# CTHT_0063920 – Proteasome alpha-type subunits domain-containing protein in Chaetomium thermophilum

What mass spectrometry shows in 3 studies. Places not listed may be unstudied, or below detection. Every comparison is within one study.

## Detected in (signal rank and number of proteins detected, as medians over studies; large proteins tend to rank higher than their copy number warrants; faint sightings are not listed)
cultured cells	no. 850 of 5000 (1 study)
mycelium	no. 820 of 3700 (1 study)

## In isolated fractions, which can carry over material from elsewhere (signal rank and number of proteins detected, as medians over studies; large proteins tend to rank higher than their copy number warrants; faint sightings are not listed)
cultured cells, high-molecular-weight SEC fractions	no. 150 of 3000 (1 study)